# Escherichia coli K-12 adhered to soft (1:80) versus stiff (1:5) polydimethylsiloxane

GFP-expressing Escherichia coli K-12 cells were allowed to attach for 3 h to PDMS elastomers of two stiffnesses. The soft one was made with a 1:80 curing agent to base ratio (about 9 kPa) and the stiff one with a 1:5 ratio (about 574 kPa). Proteins of the attached cells were compared by label-free LC-MS/MS. Bacteria colonize the softer PDMS more heavily and form more biofilm on it.

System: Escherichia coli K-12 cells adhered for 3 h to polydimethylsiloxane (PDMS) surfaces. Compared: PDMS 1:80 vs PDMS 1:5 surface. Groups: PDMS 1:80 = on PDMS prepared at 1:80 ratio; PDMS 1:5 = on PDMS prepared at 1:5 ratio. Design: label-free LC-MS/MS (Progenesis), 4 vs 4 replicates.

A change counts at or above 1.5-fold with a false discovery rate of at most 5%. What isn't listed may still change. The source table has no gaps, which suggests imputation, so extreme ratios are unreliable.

Of 1035 proteins compared, 6 were higher and 3 lower in “PDMS 1:80” than in “PDMS 1:5”.

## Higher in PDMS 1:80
gene	accession	fold change	consistent replicates
fimA	P04128	15x	4/4
mog	P0AF03	2.9x	4/4
hdeB	P0AET2	2.6x	4/4
lpp	P69776	2.5x	4/4
fadM	P77712	1.7x	4/4
ygiN	P0ADU2	1.5x	4/4

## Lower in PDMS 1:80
symbol	accession	fold change	consistent replicates
prmB	P39199	2.1x	4/4
gss	P0AES0	2x	4/4
glaH	P76621	1.6x	4/4

Few proteins pass the test for a difference between the two surfaces. The most striking is FimA, the major subunit of type-1 fimbriae, which is far more abundant on the softer PDMS. Type-1 pili are adhesive appendages that bind surfaces through force-dependent catch bonds. The study used three biological replicates per surface, so the four measurements include technical repeats of the same culture.